# Epn2, Epsin-2, Mus musculus

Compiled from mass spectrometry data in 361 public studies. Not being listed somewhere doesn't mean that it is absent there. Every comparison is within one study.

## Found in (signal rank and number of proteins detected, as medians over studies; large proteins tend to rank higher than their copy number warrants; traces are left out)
  glomeruli  no. 900 of 9700 (1 study)
  liver sinusoidal endothelial cells  no. 920 of 6500 (1 study)
  hepatoma cells  no. 1100 of 8600 (1 study)
  kidney glomerulus  no. 1200 of 8800 (1 study)
  cancer-associated fibroblasts  no. 1100 of 5500 (1 study)
  glomerular endothelial cells  no. 980 of 4000 (1 study)
  frontal cortex  no. 1200 of 5400 (2 studies, 1000 to 1400)
  forebrain  no. 1500 of 7600 (1 study)
  mesangial cells  no. 1000 of 3500 (1 study)
  hippocampal neurons  no. 1600 of 7300 (2 studies, 1000 to 2100)
  spinal cord neural stem cells  no. 1400 of 5400 (1 study)
  aortic arch  no. 780 of 1700 (1 study)
  cerebral microvessels  no. 910 of 2300 (1 study)
  olfactory bulb  no. 1300 of 4800 (2 studies, 1100 to 1600)
  aortic root  no. 980 of 2400 (1 study)
  E0771 cells  no. 1600 of 6000 (1 study)
  cortex  no. 1500 of 5400 (2 studies, 1200 to 1800)
  striatum  no. 1600 of 5700 (7 studies, 950 to 1700)
  thalamus  no. 2000 of 8800 (1 study)
  cerebellum  no. 1400 of 4500 (8 studies, middle half 1100 to 1800)
  podocytes  no. 1600 of 5500 (2 studies, 1100 to 2000)
  lung  no. 1600 of 5700 (19 studies, middle half 1300 to 1900)
  nucleus accumbens  no. 1600 of 5400 (1 study)
  spinal cord stem cell cultures  no. 1600 of 4900 (1 study)
  corpus callosum  no. 1600 of 5100 (2 studies, 1200 to 2000)
  hippocampus  no. 1500 of 4300 (38 studies, middle half 1200 to 1800)
  superior mesenteric artery  no. 1200 of 2400 (1 study)
  dentate gyrus  no. 1600 of 4700 (1 study)
  prefrontal cortex  no. 1800 of 5600 (4 studies, 1500 to 2000)
  aorta  no. 1500 of 4000 (4 studies, 990 to 1800)
  liver endothelial cells  no. 1500 of 4100 (1 study)
  hypothalamus  no. 1900 of 6200 (6 studies, 1100 to 2700)
  lung fibroblasts  no. 2100 of 7100 (1 study)
  primary neurons  no. 2400 of 9200 (1 study)
  brain  no. 1800 of 5000 (38 studies, middle half 1500 to 2200)
  brain endothelial cells  no. 1700 of 4300 (5 studies, 1500 to 1900)
  Hepa 1-6 cells  no. 2100 of 6100 (2 studies, 1400 to 2800)
  midbrain  no. 1900 of 5100 (1 study)
  lung adenocarcinoma cells  no. 2000 of 5500 (1 study)
  cerebral cortex  no. 1800 of 4500 (15 studies, middle half 1500 to 1900)
  neural stem cells  no. 2200 of 6500 (2 studies, 980 to 3500)
  C2C12 myotubes  no. 2000 of 5400 (2 studies, 1600 to 2500)
  ovary  no. 2500 of 7900 (1 study)
  cultured hippocampal neurons  no. 1900 of 4400 (1 study)
  sciatic nerve  no. 2100 of 5500 (6 studies, 1800 to 3100)
  subcutaneous adipose tissue  no. 2600 of 8700 (1 study)
  spermatocytes  no. 2400 of 7000 (1 study)
  hippocampal CA pyramidal cell layer  no. 1700 of 3800 (1 study)
  thoracic aorta  no. 2500 of 7900 (1 study)
  glomerulus  no. 2100 of 5100 (4 studies, 1700 to 2700)
  dentate gyrus granule cell layer  no. 1800 of 3700 (1 study)
  microglia  no. 2600 of 8000 (2 studies, 1300 to 3900)
  brainstem  no. 2100 of 5000 (2 studies, 2100 to 2200)
  spermatogonia  no. 2400 of 5900 (2 studies, 2200 to 2500)
  cardiomyocytes  no. 1800 of 3500 (2 studies, 490 to 3200)
  ventral tegmental area  no. 1800 of 3200 (1 study)
  round spermatids  no. 2500 of 6100 (2 studies, 2300 to 2800)
  visceral adipose tissue  no. 3100 of 8700 (1 study)
  peripheral nerve  no. 1800 of 2900 (1 study)
  cortical neurons  no. 2500 of 5800 (6 studies, 1400 to 2900)
  ML-1 cells  no. 2800 of 7000 (1 study)
  spinal cord  no. 2100 of 3500 (3 studies, 1700 to 2100)
  forebrain excitatory neurons  no. 2400 of 4700 (1 study)
  KP-1 cells  no. 2200 of 3600 (1 study)
  dorsal root ganglion  no. 3200 of 7900 (3 studies, 1700 to 3600)
  muscle stem cells  no. 2800 of 5900 (2 studies, 2200 to 3500)
  astrocytes  no. 3100 of 6800 (2 studies, 1800 to 4400)
  bEnd.3 cells  no. 2700 of 5300 (2 studies, 2500 to 2900)
  pancreatic cancer cells  no. 3200 of 7100 (1 study)
  epididymal white adipose tissue  no. 2800 of 5500 (4 studies, 2200 to 3700)
  KPK cells  no. 2300 of 3700 (1 study)
  brown adipose tissue  no. 2900 of 6000 (5 studies, 1900 to 3800)
  morula  no. 2200 of 3300 (1 study)
  right atrium  no. 2800 of 5500 (2 studies, 2600 to 3000)
  Neuro-2a cells  no. 3200 of 7200 (2 studies, 2800 to 3600)
  kidney medullary cells  no. 2500 of 4200 (1 study)
  gonadal adipose tissue  no. 3100 of 6400 (1 study)
  left atrium  no. 2800 of 5300 (2 studies, 2700 to 2900)
  muscle  no. 2400 of 3500 (1 study)
  heart left ventricle  no. 2600 of 4200 (1 study)
  muscle-tendon junction  no. 2300 of 3400 (1 study)
  mIMCD-3 cells  no. 2800 of 5100 (2 studies, 2800 to 2900)
  retina  no. 2800 of 4800 (7 studies, 1800 to 3500)
  pericytes  no. 2900 of 5000 (1 study)
  gonadal white adipocytes  no. 3500 of 7600 (1 study)
  skeletal muscle  no. 2600 of 3800 (5 studies, 1900 to 3800)
  cortico-hippocampal neurons  no. 2600 of 4000 (1 study)
  fibroblasts  no. 3400 of 6400 (2 studies, 2500 to 4300)
  adipose tissue  no. 3400 of 6500 (1 study)
  NIH-3T3 cells  no. 3200 of 5700 (5 studies, 920 to 3800)
  embryonic cerebral cortex  no. 3400 of 6200 (2 studies, 3100 to 3700)
  gastruloids  no. 3000 of 5000 (1 study)
  cortical neurons (Mus musculus with West Nile virus)  no. 3000 of 4800 (1 study)
  left ventricle  no. 3000 of 4800 (2 studies, 2900 to 3100)
  colon  no. 4100 of 8800 (3 studies, 3300 to 4200)
  cardiac outflow tract  no. 3400 of 6200 (1 study)
  embryonic stem cells  no. 3300 of 5600 (17 studies, middle half 2900 to 3500)
  right ventricle  no. 3100 of 5100 (1 study)
  lung tumor  no. 3300 of 5500 (1 study)
  C2C12 cells  no. 3700 of 7200 (1 study)
  subcutaneous white adipose tissue  no. 3400 of 6100 (3 studies, 3300 to 3700)
  LLC cells  no. 3300 of 5500 (1 study)
  soleus muscle  no. 3000 of 4600 (2 studies, 2600 to 3400)
  tenocytes  no. 3500 of 6200 (1 study)
  embryonic fibroblasts  no. 3600 of 6600 (14 studies, middle half 3300 to 4200)
  peritoneal macrophages  no. 3700 of 6800 (1 study)
  large intestine  no. 3900 of 7300 (1 study)
  intestine  no. 4100 of 7800 (2 studies, 3400 to 4800)
  kidney  no. 3600 of 5900 (8 studies, middle half 3200 to 4100)
  stomach  no. 4100 of 7700 (3 studies, 3800 to 4200)
  neural retina  no. 3700 of 6200 (2 studies, 3500 to 3900)
  testis  no. 4100 of 7800 (4 studies, 3400 to 5400)
  peritoneal exudate cells  no. 3200 of 4700 (1 study)
  heart  no. 3300 of 4800 (13 studies, middle half 2800 to 3500)
  neocortex  no. 3400 of 5100 (1 study)
  pluripotent stem cells  no. 4000 of 7000 (1 study)
  iKras PDAC cells  no. 3400 of 5100 (1 study)
  pancreatic cancer organoids  no. 3400 of 5100 (1 study)
  colon epithelial cells  no. 3800 of 6200 (2 studies, 2400 to 5200)
  LM3 cells  no. 3700 of 5800 (1 study)
  embryo head  no. 4200 of 7400 (1 study)
  B16 cells  no. 3800 of 5600 (1 study)
  MH22a cells  no. 4000 of 6300 (1 study)
  neuroblastoma tumor  no. 4600 of 8200 (2 studies, 3400 to 5900)
  CGR8 cells  no. 4000 of 6000 (1 study)
  mini-oocytes  no. 4000 of 6000 (1 study)
  pancreatic islets  no. 4800 of 8400 (3 studies, 2200 to 5200)
  posterior presomitic mesoderm  no. 4600 of 7800 (1 study)
  small cell lung cancer cells  no. 4000 of 5700 (1 study)
  hepatocytes  no. 4600 of 7100 (2 studies, 4300 to 4800)
  anterior presomitic mesoderm  no. 4900 of 7800 (1 study)
  spleen  no. 5100 of 8500 (4 studies, 3400 to 6000)
  liver  no. 4700 of 7200 (12 studies, middle half 3600 to 5300)
  kidney tubules  no. 4500 of 6600 (1 study)
  B16-F10 cells  no. 4800 of 7400 (1 study)
  CD8+ T cells  no. 4900 of 7700 (3 studies, 3900 to 5200)
  IMG microglial cells  no. 5200 of 8100 (1 study)
  somites  no. 5000 of 7500 (1 study)
  MIN6 cells  no. 5400 of 8300 (1 study)
  pancreas  no. 5300 of 7900 (1 study)
  mammary xenograft tumor (Homo sapiens with Mus musculus)  no. 5500 of 8300 (1 study)

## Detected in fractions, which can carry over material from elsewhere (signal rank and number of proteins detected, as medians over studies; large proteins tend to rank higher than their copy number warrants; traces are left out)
  cancer-associated fibroblasts, culture medium  no. 540 of 3400 (1 study)
  Engelbreth-Holm-Swarm sarcoma, extracellular matrix  no. 440 of 1600 (1 study)
  E0771 LM2 cells, plasma membrane  no. 720 of 3300 (1 study)
  C2C12 cells, nucleus  no. 950 of 5800 (1 study)
  embryonic stem cells, nucleus  no. 1200 of 6700 (1 study)
  hippocampus, cytosol  no. 1300 of 7800 (1 study)
  cerebral cortex, synaptoneurosomes  no. 1400 of 8600 (1 study)
  brain and spinal cord, myelin  no. 1100 of 4400 (1 study)
  brain, membranes  no. 1200 of 4300 (2 studies, 1100 to 1300)
  cerebral cortex, cytosol  no. 1700 of 8200 (1 study)
  hippocampus, synaptosomes  no. 1500 of 6400 (2 studies, 1100 to 1900)
  striatum, synaptosomes  no. 1700 of 7800 (1 study)
  cerebral cortex, synaptosomes  no. 1600 of 6400 (2 studies, 1300 to 2000)
  lung, nuclear extract  no. 1800 of 7400 (1 study)
  small intestinal epithelial cells, membranes  no. 1700 of 6400 (1 study)
  brain microvessels, microvascular fragments  no. 2600 of 9100 (1 study)

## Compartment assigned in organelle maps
  plasma membrane (UniProt gives cytoplasm)  cortical neurons, primary neurons

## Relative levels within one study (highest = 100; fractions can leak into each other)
  brain 100, kidney 30, liver 25
  brain 100, lung 94, skeletal muscle 43, heart 41, down to spleen 20
  dorsal spinal cord 100, sciatic nerve 74, dorsal root ganglion 45, paw skin 39
  fractions of neural stem cells: nucleus 100, whole 44, cytosol 38
  fractions of 4T1 cells: small extracellular vesicles 100, motile vesicles 91, blebbisomes 37, 2800 g pellet 36, down to large extracellular vesicles 30

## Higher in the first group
  B cells purified from lymph nodes of adult C57BL/6 mice; anti-IgM + anti-CD40 + IL-4 (40 h) vs naive: 2.6x (n=3)
  B cells purified from lymph nodes of adult C57BL/6 mice; anti-IgM + IL-4 (40 h) vs naive: 3.6x (n=3)
  cytoplasmic fraction of bone marrow cells from INR leukemic mice co-cultured with bone marrow endothelial cells; Compound 27 Elovl1 inhibitor (5 days) vs vehicle: 1.9x (n=3)
  membrane fraction of bone marrow cells from INR leukemic mice co-cultured with bone marrow endothelial cells; Compound 27 Elovl1 inhibitor (7 days) vs vehicle: 1.7x (n=3)
  primary CD4+ T cells from mice transduced with an empty vector; CD3/CD28 activation for 24 h vs non-stimulated, empty vector: quantified only in Control 24 h (n=4)
  primary CD4+ T cells from mice transduced with an empty vector; CD3/CD28 activation for 48 h vs non-stimulated, empty vector: quantified only in Control 48 h (n=4)
  FFPE colon tissue of mice; DSS colitis vs untreated: quantified only in DSS (n=3)
  decellularized extracellular matrix of colon from mice; DSS colitis day 10 vs healthy: 3.4x (n=5)
  decellularized extracellular matrix of colon from mice; DSS colitis day 38 vs healthy: 2.6x (n=5)
  EpCAM+ colonic epithelial cells sorted from distal colon of C57BL/6 mice; wild-type C. rodentium-attached cells (6 dpi) vs uninfected: 1.8x (n=3)
  EpCAM+ colonic epithelial cells sorted from distal colon of C57BL/6 mice; CRM12 C. rodentium-attached cells (6 dpi) vs uninfected: 1.7x (n=3)
  46C mouse embryonic stem cells; 2i + LIF medium vs serum + LIF medium: 1.8x (n=2)
  inguinal white adipose tissue of adult male C57BL/6J mice; high-fat diet-induced obesity vs chow-fed control: 1.6x (n=5)
  mouse MH22a hepatoma cells; tirapazamine-resistant subline (kept in 5 µM tirapazamine) vs parental line: 1.5x (n=3)
  mouse NIH-3T3 fibroblasts; valinomycin vs vehicle: 3.1x (n=3)
  subcutaneous white adipose tissue of adult male C57BL/6 mice; high-fat diet vs control diet: 1.5x (n=6)
  in vitro polarised CD4+ T cells from spleen and lymph nodes of mice; pathogenic Th2 (TSLP + anti-GITR) vs classical Th2 polarisation, in HDAC1 knockout cells: 2.1x (n=4)

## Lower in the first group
  aorta arch of adult male Ldlr-/- mice; high-fat diet vs normal chow diet: 1.5x (n=5)
  aorta segments of adult male Ldlr-/- mice; angiotensin II infusion vs saline: 1.7x (n=48)
  mouse embryonic stem cells (E14TG2a) differentiated towards epiblast-like cells; 72 h of epiblast-like cell induction vs untreated: 1.6x (n=4)
  mouse E14Tg2a embryonic stem cells; serum/LIF steady state vs 2iL ground state: 2.8x (n=3)
  mouse E14Tg2a embryonic stem cells; epiblast-like stem cells (72 h) vs 2iL ground state: 1.7x (n=3)
  mouse E14Tg2a embryonic stem cells; 2iL to serum/LIF for 1 day vs 2iL: 1.6x (n=3)
  mouse E14Tg2a embryonic stem cells; 2iL to serum/LIF for 3 days vs 2iL: 2.2x (n=3)
  mouse E14Tg2a embryonic stem cells; 2iL to serum/LIF for 7 days vs 2iL: 2.1x (n=3)
  cranial motor neurons induced from mouse embryonic stem cells; cyclopiazonic acid (36 h) vs untreated: 1.6x (n=2)
  medium conditioned for 24 h by gonadal white adipose tissue adipocytes from high-fat-diet-fed mice; medium from Atg7 knockout adipocytes vs medium from wild type adipocytes, both on high-fat diet: 2.7x (n=4)
  lung tissue of mice; bleomycin-induced fibrosis at day 28 vs healthy day 0: 1.6x (n=4)
  lung tissue of mice; bleomycin vs saline, in Vcan heterozygous mice: 1.7x (n=3)
  CD11b-positive microglia isolated from cerebrum of mice; APP NL-G-F knock-in vs wild type, 12 months old: 1.5x (n=3)
  superior mesenteric artery of 14-week-old mice; smooth muscle-specific LRP1 knockout vs wild type: 1.7x (n=4)

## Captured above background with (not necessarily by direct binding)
  streptavidin pull-downs of biotinylated proteins from cortex of adult mice with astrocyte-specific AAV expression; astrocyte TurboID pull-down vs tdTomato control pull-down, both PBS-injected: 5.5x (n=3)
  streptavidin pull-downs of biotinylated proteins from cortex of adult mice with astrocyte-specific AAV expression; astrocyte TurboID pull-down vs tdTomato control pull-down, both LPS-injected: 8.8x (n=3)
  streptavidin pull-downs from brainstem of adult mice; TH-Cre;Rosa26-TurboID biotinylated-protein pull-down vs wild-type without TurboID: 2.3x (n=3)
  anti-AP-2 alpha and control IgG immunoprecipitates from cerebellum of 8-week-old wild-type mice; AP-2 alpha immunoprecipitation vs control IgG immunoprecipitation: quantified only in AP-2 alpha IP (n=4)
  streptavidin pull-downs of biotinylated proteins from mouse cortical neurons; PSD95 turboID vs no turboID: 2.2x (n=2)
  ChIP pull-downs of crosslinked chromatin from mouse R1E embryonic stem cells; TRF2 ChIP vs IgG ChIP: quantified only in TRF2 ChIP (n=4)
  streptavidin pull-downs of TurboID-biotinylated proteins from hippocampus-cortex of adult C57BL/6J mice expressing TurboID in neurons after 5 days of biotin in drinking water; BIN1 isoform 1-TurboID vs cytosolic TurboID proximity labeling: 2.1x (n=9)
  chromatin immunoprecipitates from formaldehyde-crosslinked lung of C57BL/6N mice; BMAL1 pull-down vs IgG control, ZT4: quantified only in BMAL1 ZT4 (n=3)
  chromatin immunoprecipitates from formaldehyde-crosslinked lung of C57BL/6N mice; BMAL1 pull-down vs IgG control, ZT7: quantified only in BMAL1 ZT7 (n=3)

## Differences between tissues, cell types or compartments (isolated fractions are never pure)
  extracellular vesicles from mouse 4T1 breast cancer cells; MoVes vs large EVs: 2.6x higher (n=3)
  Mus musculus; GFP-positive interneurons vs GFP-negative cells, both from sham mice: 1.7x higher (n=6)
  Mus musculus; GFP-positive interneurons vs GFP-negative cells, both sham: 3.9x higher (n=6)
  Mus musculus; dorsal spinal cord vs dorsal root ganglia: 2.2x higher (n=6)
  Mus musculus; kidney vs brain: 3.3x lower (n=2)
  Mus musculus nuclear extract; kidney vs liver, ZT7: 2.2x higher (n=3)
  Mus musculus; liver vs brain: 4x lower (n=2)
  Mus musculus nuclear extract; lung vs liver, ZT7: 9x higher (n=3)
  Mus musculus nuclear extract; lung vs liver, ZT10: 15x higher (n=3)
  mouse neural stem cells; nucleus vs whole cell input: 2.3x higher (n=4)
  mouse neural stem cells; nucleus vs cytosol: 2.6x higher (n=4)

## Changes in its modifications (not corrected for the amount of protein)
  S173 phosphorylation (Q8CHU3): mouse 3T3-L1 adipocytes differentiated in culture; dexamethasone vs untreated, both insulin-stimulated: 2.2x higher (n=4)
  S173 phosphorylation (Q8CHU3): mouse 3T3-L1 adipocytes differentiated in culture; antimycin A vs untreated, both insulin-stimulated: 1.6x higher (n=4)
  S173 phosphorylation (Q8CHU3): mouse 3T3-L1 adipocytes differentiated in culture; dexamethasone vs untreated, both unstimulated: 2.4x higher (n=4)
  S173 phosphorylation (Q8CHU3): mouse embryonic stem cells (E14TG2a) differentiated towards epiblast-like cells; 72 h of epiblast-like cell induction vs untreated: 2.3x lower (n=4)
  S173 phosphorylation (Q8CHU3): quiescent primary lung fibroblasts from mice, grown to confluence in culture; 450 mOsm/l medium vs 350 mOsm/l control, both at 37 °C: 1.4x higher (n=2)
  S173 phosphorylation (Q8CHU3): mouse NIH3T3 cell clones stably expressing human Erk1; day 3 vs day 1 after plating, Erk1 R84H: 2.2x lower (n=3)
  S173 phosphorylation (Q8CHU3): mouse NMuMG mammary epithelial cells stably expressing the indicated construct; Fgfr2 lacking exon 18 fused to Bicc1 vs full-length Fgfr2 fused to Bicc1: 1.5x higher (n=3)
  S192 phosphorylation (Q8CHU3): mouse 3T3-L1 adipocytes differentiated in culture; dexamethasone vs untreated, both insulin-stimulated: 2.5x higher (n=4)
  S192 phosphorylation (Q8CHU3): mouse 3T3-L1 adipocytes differentiated in culture; dexamethasone vs untreated, both unstimulated: 2.7x higher (n=4)
  S192 phosphorylation (Q8CHU3): quiescent primary lung fibroblasts from mice, grown to confluence in culture; 450 mOsm/l medium vs 350 mOsm/l control, both at 37 °C: 1.6x higher (n=2)
  S195 phosphorylation (Q8CHU3): mouse 3T3-L1 adipocytes differentiated in culture; dexamethasone vs untreated, both insulin-stimulated: 2.5x higher (n=4)
  S195 phosphorylation (Q8CHU3): mouse 3T3-L1 adipocytes differentiated in culture; dexamethasone vs untreated, both unstimulated: 2.7x higher (n=4)
  S199 phosphorylation (Q8CHU3): mouse 3T3-L1 adipocytes differentiated in culture; dexamethasone vs untreated, both unstimulated: 3.9x higher (n=4)
  S199 phosphorylation (Q8CHU3): mouse 3T3-L1 adipocytes differentiated in culture; antimycin A vs untreated, both unstimulated: 3.8x higher (n=4)
  S443 phosphorylation (Q8CHU3): mouse 3T3-L1 adipocytes differentiated in culture; chronic insulin vs untreated, both insulin-stimulated: 1.7x higher (n=4)
  S443 phosphorylation (Q8CHU3): mouse 3T3-L1 adipocytes differentiated in culture; dexamethasone vs untreated, both insulin-stimulated: 2.7x higher (n=4)
  S443 phosphorylation (Q8CHU3): mouse 3T3-L1 adipocytes differentiated in culture; dexamethasone vs untreated, both unstimulated: 2.7x higher (n=4)
  S443 phosphorylation (Q8CHU3): quiescent primary lung fibroblasts from mice, grown to confluence in culture; 450 mOsm/l medium vs 350 mOsm/l control, both at 37 °C: 1.4x higher (n=2)
  S443 phosphorylation (Q8CHU3): striatum of mice; low dose SKF vs vehicle: 17x higher (n=4)
  S5 phosphorylation (Q8CHU3): mouse NIH3T3 cell clones stably expressing human Erk1; day 3 vs day 1 after plating, Erk1 R84H: 8.3x lower (n=3)
  T441 phosphorylation (Q8CHU3): mouse 3T3-L1 adipocytes differentiated in culture; dexamethasone vs untreated, both unstimulated: 2.4x higher (n=4)
  T465 phosphorylation (Q8CHU3): mouse 3T3-L1 adipocytes differentiated in culture; dexamethasone vs untreated, both insulin-stimulated: 3.4x higher (n=4)
  T465 phosphorylation (Q8CHU3): mouse 3T3-L1 adipocytes differentiated in culture; dexamethasone vs untreated, both unstimulated: 3.6x higher (n=4)
  T465 phosphorylation (Q8CHU3): ULK1/ULK2 double knockout mouse embryonic fibroblasts; HBSS starvation (1 h) vs fed DMEM, in ULK1-re-expressing cells: 1.6x higher (n=5)
  Y181 phosphorylation (Q8CHU3): mouse 3T3-L1 adipocytes differentiated in culture; insulin (100 nM, 10 min) vs no insulin, in dexamethasone-treated cells: 7.5x lower (n=4)